HNRNPLL (Heterogeneous nuclear ribonucleoprotein L like), Bos taurus

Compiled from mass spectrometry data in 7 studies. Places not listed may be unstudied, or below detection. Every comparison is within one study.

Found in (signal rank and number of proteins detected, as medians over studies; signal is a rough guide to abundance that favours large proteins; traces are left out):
• granulosa cells — rank 1300 of 4100 (1 study)
• anterior pituitary — rank 1800 of 3800 (1 study)
• arcuate nucleus — rank 2000 of 4300 (1 study)
• MDBK cells (Bos taurus with Caprine alphaherpesvirus 1) — rank 1900 of 3100 (1 study)
• MDBK cells — rank 1900 of 3100 (1 study)
• testis — rank 2400 of 4400 (1 study)
• myoblasts — rank 2900 of 4800 (1 study)
• kidney — rank 3600 of 5200 (1 study)